## STAT1 – Signal transducer and activator of transcription 1-alpha/beta in Homo sapiens (entries 1 to 257 of 1289)

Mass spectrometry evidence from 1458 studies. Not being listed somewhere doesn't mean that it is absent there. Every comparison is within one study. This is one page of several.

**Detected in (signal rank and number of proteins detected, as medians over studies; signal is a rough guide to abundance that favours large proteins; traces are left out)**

- osteoblasts — no. 20 of 7100 (1 study)
- SW1710 cells — no. 25 of 2500 (1 study)
- induced regulatory T cells — no. 36 of 3500 (1 study)
- THP-1 cells (Homo sapiens with Mycobacterium marinum) — no. 38 of 3100 (1 study)
- JJN-3 cells — no. 70 of 8400 (1 study)
- pleura — no. 58 of 5500 (1 study)
- KG-1a cells — no. 62 of 6000 (1 study)
- macrophages — no. 52 of 3600 (2 studies, 37 to 66)
- OCI-Ly1 cells — no. 78 of 7900 (1 study)
- meibomian gland carcinoma cells — no. 55 of 3800 (1 study)
- pericytes — no. 74 of 6500 (1 study)
- CD4+ CAR-T cells — no. 68 of 5100 (1 study)
- LP-1 cells — no. 98 of 8100 (1 study)
- lymphoblastoid cells — no. 69 of 3600 (2 studies, 56 to 82)
- HK-2 cells (Homo sapiens with Severe acute respiratory syndrome coronavirus 2) — no. 76 of 4300 (1 study)
- MCF7-TR cells — no. 70 of 3100 (1 study)
- HFF-1 cells (Homo sapiens with Human betaherpesvirus 5) — no. 90 of 5100 (1 study)
- pericytes (Homo sapiens with Severe acute respiratory syndrome coronavirus 2) — no. 100 of 6500 (1 study)
- urothelial tumoroids — no. 82 of 3800 (1 study)
- SET-2 cells — no. 100 of 5900 (1 study)
- pericytes (Homo sapiens with Human immunodeficiency virus 1 with Severe acute respiratory syndrome coronavirus 2) — no. 110 of 6500 (1 study)
- skeletal muscle myotubes — no. 81 of 3400 (2 studies, 57 to 100)
- activated CD4+ T cells — no. 82 of 3400 (1 study)
- podocytes — no. 76 of 2700 (2 studies, 71 to 82)
- coronary artery smooth muscle cells — no. 90 of 3600 (2 studies, 87 to 93)
- MCF7 and T47D cells — no. 140 of 7400 (1 study)
- cancer-associated fibroblasts — no. 140 of 6700 (2 studies, 110 to 170)
- urothelial tumor cells — no. 100 of 3700 (1 study)
- SW1990 cells — no. 150 of 7000 (1 study)
- CD4+CCR6+ T cells — no. 120 of 5000 (1 study)
- NCI-H929 cells — no. 160 of 8500 (1 study)
- A549-hACE2 cells (Homo sapiens with Severe acute respiratory syndrome coronavirus 2) — no. 150 of 6700 (1 study)
- A549-hACE2 cells — no. 150 of 6700 (1 study)
- pancreatic ductal adenocarcinoma cells — no. 73 of 1400 (1 study)
- tumor pericytes — no. 150 of 5600 (1 study)
- tumor interstitial fluid — no. 100 of 2200 (1 study)
- KG-1 cells — no. 190 of 6000 (1 study)
- K029A cells — no. 200 of 6600 (1 study)
- Caki-1 cells — no. 120 of 2200 (1 study)
- LS1034 cells — no. 220 of 7900 (1 study)
- MRC-5 cells (Homo sapiens with Simian adenovirus Y25 with Severe acute respiratory syndrome coronavirus 2) — no. 200 of 5900 (1 study)
- 786-O cells — no. 100 of 1600 (3 studies, 100 to 300)
- valve interstitial cells — no. 240 of 7600 (1 study)
- A549 cells (Homo sapiens with Simian adenovirus Y25 with Severe acute respiratory syndrome coronavirus 2) — no. 220 of 6400 (1 study)
- Hs 578T cells — no. 210 of 5600 (2 studies, 100 to 310)
- cholangiocytes — no. 240 of 7500 (1 study)
- SK-MEL-28 cells — no. 240 of 7000 (2 studies, 98 to 380)
- Panc 10.05 cells — no. 210 of 5500 (1 study)
- circulating osteoprogenitor cells — no. 160 of 2900 (1 study)
- bone marrow stromal stem cells — no. 180 of 3700 (1 study)
- RPMI-8226 cells — no. 210 of 4900 (3 studies, 150 to 1500)
- memory T cells — no. 220 of 5500 (1 study)
- oral squamous cell carcinoma — no. 200 of 4600 (1 study)
- CD4+ T cells — no. 220 of 5200 (4 studies, 47 to 480)
- thymus — no. 170 of 3100 (1 study)
- Tig120 fibroblasts — no. 190 of 3500 (1 study)
- WI-38 cells — no. 160 of 2500 (1 study)
- HFFF2 cells (Homo sapiens with Human betaherpesvirus 5) — no. 260 of 6800 (1 study)
- conventional CD4+ T cells — no. 180 of 3000 (1 study)
- lung tumor — no. 220 of 4700 (5 studies, 130 to 740)
- EOL-1 cells — no. 250 of 5900 (1 study)
- giant cell tumor of bone cells — no. 280 of 7000 (1 study)
- head and neck squamous cell carcinoma tumor — no. 320 of 9200 (1 study)
- regulatory T cells — no. 190 of 3100 (1 study)
- Caki-2 cells — no. 110 of 910 (1 study)
- CD3+ T cells — no. 200 of 3100 (1 study)
- PNT1A cells — no. 270 of 5300 (1 study)
- myospheres — no. 180 of 2500 (1 study)
- bone marrow mesenchymal stem cells — no. 240 of 4000 (3 studies, 150 to 870)
- 1321N1 cells — no. 390 of 11000 (1 study)
- SaOS-2 cells — no. 320 of 7000 (1 study)
- naive T cells — no. 280 of 5400 (1 study)
- trophectoderm stem cells — no. 210 of 3000 (1 study)
- fibroblasts (Homo sapiens with Murine respirovirus) — no. 330 of 7300 (1 study)
- gingival fibroblasts (Homo sapiens with Human alphaherpesvirus 1) — no. 280 of 5200 (1 study)
- dental pulp stem cells — no. 250 of 4400 (1 study)
- upper respiratory tract swabs (Homo sapiens with Severe acute respiratory syndrome coronavirus 2) — no. 130 of 1200 (1 study)
- bone marrow mesenchymal stromal cells — no. 270 of 4800 (2 studies, 200 to 350)
- CD8+ CAR-T cells — no. 310 of 6400 (1 study)
- MDA-MB-468 cells — no. 310 of 6200 (4 studies, 140 to 1100)
- DKFZ-BT40 cells — no. 300 of 5600 (1 study)
- KURAMOCHI cells — no. 290 of 5100 (1 study)
- kidney tubular epithelial cells — no. 390 of 9200 (1 study)
- bone marrow stromal cells — no. 220 of 2800 (2 studies, 110 to 330)
- WM239A cells — no. 350 of 7200 (1 study)
- synovial fibroblasts — no. 190 of 2200 (3 studies, 77 to 590)
- HPAF-II cells — no. 220 of 2700 (3 studies, 180 to 3300)
- N/TERT keratinocytes — no. 290 of 4700 (1 study)
- SNU-423 cells — no. 350 of 6600 (1 study)
- mammary epithelial and breast cancer cell lines — no. 280 of 4300 (1 study)
- cultured breast cell line — no. 360 of 6900 (1 study)
- osteosarcoma cells — no. 360 of 7100 (1 study)
- pancreatic tumor — no. 380 of 7600 (3 studies, 290 to 760)
- BT40 cells — no. 300 of 4600 (1 study)
- decidua — no. 190 of 1900 (1 study)
- LM2 cells — no. 380 of 7400 (1 study)
- dermal fibroblasts — no. 330 of 5300 (10 studies, middle half 190 to 430)
- MRC-5 cells — no. 310 of 4700 (2 studies, 170 to 450)
- A549 cells (Homo sapiens with Influenza B virus) — no. 330 of 5300 (1 study)
- RD cells (Homo sapiens with Enterovirus A71) — no. 240 of 2600 (1 study)
- tumor — no. 370 of 6200 (1 study)
- mesenchymal stem cells — no. 330 of 4800 (4 studies, 96 to 640)
- OPM-2 cells — no. 430 of 8100 (1 study)
- astrocytes (Homo sapiens with Severe acute respiratory syndrome coronavirus 2) — no. 360 of 5600 (1 study)
- NCI-H838 cells — no. 270 of 3100 (1 study)
- LM3 cells — no. 350 of 5300 (1 study)
- ovarian tumor — no. 410 of 7300 (3 studies, 220 to 580)
- SeAx cells — no. 290 of 3500 (1 study)
- 3D bone model — no. 280 of 3300 (1 study)
- T2 cells — no. 340 of 4700 (1 study)
- HFFF-TERT fibroblasts (Homo sapiens with Human betaherpesvirus 5) — no. 420 of 7000 (2 studies, 320 to 510)
- ACH-3P cells — no. 260 of 2600 (1 study)
- HUVEC-CS cells — no. 400 of 5900 (1 study)
- fibroblasts (Homo sapiens with human cytomegalovirus) — no. 420 of 6600 (1 study)
- BJ fibroblasts — no. 260 of 2500 (1 study)
- NB4 cells — no. 360 of 4900 (2 studies, 46 to 680)
- exocrine pancreas parenchyma — no. 260 of 2500 (1 study)
- skin fibroblasts — no. 340 of 3900 (10 studies, middle half 180 to 520)
- lymphoma cell lines — no. 520 of 9100 (1 study)
- HFFF-TERT fibroblasts — no. 450 of 6900 (2 studies, 430 to 470)
- monocyte-derived macrophages — no. 320 of 3400 (11 studies, middle half 180 to 410)
- H4 cells — no. 390 of 5100 (1 study)
- HFFF-TERT fibroblasts (Homo sapiens with Vaccinia virus) — no. 460 of 6900 (2 studies, 430 to 480)
- SNU-387 cells — no. 440 of 6300 (2 studies, 91 to 780)
- monocytes (Homo sapiens with Zika virus) — no. 290 of 2800 (1 study)
- Burkitt lymphoma tumor — no. 390 of 4900 (1 study)
- intervertebral disc (Homo sapiens with Mycobacterium tuberculosis) — no. 210 of 1400 (1 study)
- oral squamous cell carcinoma tissue — no. 230 of 1700 (1 study)
- CD8+ T cells — no. 280 of 2400 (4 studies, 180 to 470)
- cervical squamous cell carcinoma cells — no. 450 of 6300 (1 study)
- hepatic stellate cells — no. 460 of 6400 (1 study)
- endothelial cells — no. 380 of 4300 (1 study)
- hCMEC/D3 cells — no. 420 of 5500 (2 studies, 220 to 630)
- LX-2 cells — no. 490 of 7300 (2 studies, 400 to 580)
- HSB-2 cells — no. 330 of 3300 (1 study)
- HFFF2 cells — no. 470 of 6700 (1 study)
- H226 cells — no. 320 of 3100 (1 study)
- Hep3B2.1-7 cells — no. 470 of 6600 (1 study)
- SCC13 cells — no. 380 of 4400 (1 study)
- spleen — no. 330 of 3200 (1 study)
- Caco-2 cells (Homo sapiens with Severe acute respiratory syndrome coronavirus 2) — no. 410 of 5100 (4 studies, 94 to 560)
- BJ-5ta cells — no. 460 of 6400 (1 study)
- Calu-3 cells (Homo sapiens with Severe acute respiratory syndrome coronavirus 2) — no. 500 of 7400 (4 studies, 160 to 850)
- A-498 cells — no. 500 of 7400 (1 study)
- organotypic epidermis — no. 480 of 6700 (1 study)
- olfactory neuroepithelial cells — no. 320 of 2900 (1 study)
- ovarian clear cell carcinoma cells — no. 460 of 6100 (1 study)
- BT-549 cells — no. 450 of 5900 (4 studies, 200 to 1300)
- cardiac fibroblasts — no. 340 of 3200 (2 studies, 140 to 530)
- peripheral blood mononuclear cells — no. 460 of 5900 (5 studies, 260 to 880)
- vertebra bone marrow — no. 440 of 5400 (1 study)
- A673 cells — no. 460 of 5900 (2 studies, 360 to 550)
- pancreatic cancer cell lines — no. 360 of 3500 (1 study)
- SD-1 cells — no. 460 of 5700 (1 study)
- renal proximal tubular epithelial cells — no. 540 of 7500 (1 study)
- U1 cells (Homo sapiens with Human immunodeficiency virus 1) — no. 500 of 6400 (1 study)
- SKOV3-IP1 cells — no. 490 of 6300 (1 study)
- HPNE cells — no. 440 of 4900 (1 study)
- renal proximal tubular epithelial cells (Homo sapiens with BK polyomavirus) — no. 540 of 7500 (1 study)
- A2780 cells — no. 490 of 6100 (4 studies, 150 to 2400)
- A549-ACE2 cells (Homo sapiens with Severe acute respiratory syndrome coronavirus 2) — no. 480 of 5700 (3 studies, 260 to 960)
- nasal epithelium ALI culture (Homo sapiens with Severe acute respiratory syndrome coronavirus 2) — no. 420 of 4300 (1 study)
- RC-K8 cells — no. 570 of 7800 (1 study)
- T cells — no. 400 of 3700 (7 studies, 89 to 1600)
- AC16 cells (Homo sapiens with Severe acute respiratory syndrome coronavirus 2) — no. 430 of 4400 (1 study)
- ABC-1 cells — no. 380 of 3300 (1 study)
- microglia — no. 560 of 7200 (1 study)
- HCC827 cells — no. 440 of 4500 (2 studies, 200 to 670)
- A549-ACE2 cells (Homo sapiens with Severe acute respiratory syndrome-related coronavirus) — no. 500 of 5700 (1 study)
- breast tumor — no. 380 of 3200 (9 studies, middle half 120 to 470)
- metastatic pancreatic ductal adenocarcinoma tumor — no. 560 of 7000 (1 study)
- A549 cells — no. 520 of 6200 (31 studies, middle half 340 to 730)
- mesangial cells — no. 550 of 6800 (1 study)
- BT-20 cells — no. 520 of 6000 (2 studies, 420 to 620)
- KBM-7 cells — no. 590 of 7500 (1 study)
- CD8+ T cell clones — no. 360 of 2800 (1 study)
- HFFF-TERT fibroblasts (Homo sapiens with human cytomegalovirus) — no. 520 of 5800 (1 study)
- Calu-3 cells — no. 590 of 7400 (2 studies, 530 to 660)
- astrocytes (Homo sapiens with Human immunodeficiency virus 1 with Severe acute respiratory syndrome coronavirus 2) — no. 520 of 5600 (1 study)
- fibroblasts — no. 520 of 5700 (6 studies, 180 to 1300)
- urothelial cells — no. 600 of 7500 (1 study)
- A549 cells (Homo sapiens with Influenza A virus) — no. 580 of 7100 (4 studies, 260 to 930)
- HMy2.C1R cells — no. 620 of 7700 (1 study)
- urothelial cells (Homo sapiens with BK polyomavirus) — no. 610 of 7500 (1 study)
- PL45 cells — no. 350 of 2500 (1 study)
- skin-derived mast cells — no. 450 of 4100 (1 study)
- JHOC-5 cells — no. 590 of 6900 (2 studies, 240 to 940)
- colorectal tumor — no. 450 of 4000 (5 studies, 380 to 900)
- LS180 cells — no. 750 of 11000 (1 study)
- fibroblasts (Homo sapiens with Human betaherpesvirus 5) — no. 590 of 6900 (1 study)
- iPSC-derived astrocytes (Homo sapiens with JC polyomavirus) — no. 620 of 7600 (1 study)
- ocular surface — no. 290 of 1600 (1 study)
- Hs 766T cells — no. 350 of 2400 (2 studies, 210 to 500)
- HFE145 cells — no. 350 of 2400 (1 study)
- CHME3 cells — no. 450 of 3800 (1 study)
- pancreatic duct-like organoids — no. 530 of 5200 (2 studies, 410 to 640)
- bladder cancer cell lines — no. 510 of 4900 (1 study)
- A549 cells (Homo sapiens with Human adenovirus C serotype 5) — no. 560 of 5600 (1 study)
- nasal mucosa — no. 470 of 4000 (1 study)
- CaOV3 cells — no. 530 of 5000 (1 study)
- MEL202 R625G-DEG cells — no. 670 of 7900 (1 study)
- iPSC-derived macrophages — no. 510 of 4500 (4 studies, 490 to 640)
- SNU-475 cells — no. 240 of 1000 (1 study)
- NALM-6 cells — no. 690 of 8100 (1 study)
- C1R cells — no. 360 of 2200 (1 study)
- SK-N-SH cells (Homo sapiens with Japanese encephalitis virus) — no. 440 of 3200 (1 study)
- UMRC-2 cells — no. 380 of 2400 (1 study)
- placenta barrier model — no. 650 of 7000 (1 study)
- GAMG cells — no. 650 of 7000 (2 studies, 600 to 710)
- SCC61 cells — no. 450 of 3300 (1 study)
- bone marrow mesenchymal progenitor cells — no. 460 of 3500 (1 study)
- HPDE cells — no. 400 of 2500 (1 study)
- CD34+ hematopoietic stem/progenitor cells — no. 660 of 7000 (1 study)
- BeWo b30 cells — no. 500 of 4000 (1 study)
- stem cell-derived islets — no. 540 of 4700 (1 study)
- iPSC-derived astrocytes — no. 650 of 6800 (4 studies, 430 to 1200)
- internal thoracic artery endothelial cells — no. 430 of 3000 (1 study)
- low-grade serous ovarian cancer cells — no. 460 of 3400 (1 study)
- KGN cells — no. 510 of 4100 (3 studies, 460 to 1000)
- umbilical cord blood — no. 380 of 2200 (1 study)
- SK-OV-3 cells — no. 530 of 4400 (4 studies, 400 to 600)
- THP-1 macrophages — no. 560 of 4800 (8 studies, middle half 480 to 840)
- epidermis of skin equivalent — no. 490 of 3700 (1 study)
- AC16 cells — no. 650 of 6500 (2 studies, 500 to 810)
- LNCaP AI cells — no. 670 of 6700 (1 study)
- dermal lymphatic endothelial cells — no. 560 of 4600 (1 study)
- DKFZ-BT66 cells — no. 620 of 5700 (1 study)
- cultured adipocytes — no. 630 of 6000 (1 study)
- THP-1 macrophages (Homo sapiens with Vaccinia virus) — no. 700 of 7200 (1 study)
- OV81.2 cells — no. 700 of 7200 (1 study)
- OECM-1 cells — no. 670 of 6700 (1 study)
- A549-ACE2 cells — no. 620 of 5700 (3 studies, 290 to 1000)
- ovarian carcinoma — no. 550 of 4400 (1 study)
- THP-1 cells (Homo sapiens with Semliki Forest virus) — no. 580 of 4900 (1 study)
- brain microvascular endothelial cells — no. 580 of 4900 (5 studies, 480 to 1100)
- bone marrow-derived mesenchymal stromal cells — no. 210 of 650 (1 study)
- pancreatic stroma — no. 370 of 2000 (1 study)
- glioblastoma tumor — no. 470 of 3100 (1 study)
- SGBS preadipocytes — no. 420 of 2600 (1 study)
- H441 cells — no. 720 of 7600 (3 studies, 680 to 960)
- astrocytes — no. 530 of 4000 (3 studies, 390 to 1200)
- 1BR3-hTERT cells — no. 720 of 7400 (1 study)
- prostate cancer organoids — no. 700 of 7100 (1 study)
- melanoma — no. 720 of 7300 (3 studies, 370 to 820)
- liver spheroids — no. 650 of 5900 (1 study)
- LS174T cells — no. 590 of 4700 (2 studies, 350 to 820)
- glioma stem cells — no. 720 of 7000 (3 studies, 710 to 1500)
- JeKo-1 cells — no. 640 of 5500 (1 study)
- breast — no. 440 of 2600 (5 studies, 410 to 1200)
- PSN1 cells — no. 810 of 8900 (1 study)
- SK-N-SH cells (Homo sapiens with Severe acute respiratory syndrome coronavirus 2) — no. 590 of 4600 (1 study)
- dermal microvascular endothelial cells — no. 710 of 6700 (2 studies, 360 to 1100)
- A549 cells (Homo sapiens with Severe acute respiratory syndrome coronavirus 2) — no. 550 of 4100 (4 studies, 330 to 890)
- differentiated neural progenitor cells — no. 670 of 5900 (1 study)
- NCH82 cells — no. 450 of 2600 (1 study)
- Huh7 cells (Homo sapiens with Severe acute respiratory syndrome coronavirus 2) — no. 680 of 5900 (2 studies, 170 to 1200)
- SIG-M5 cells — no. 680 of 5800 (1 study)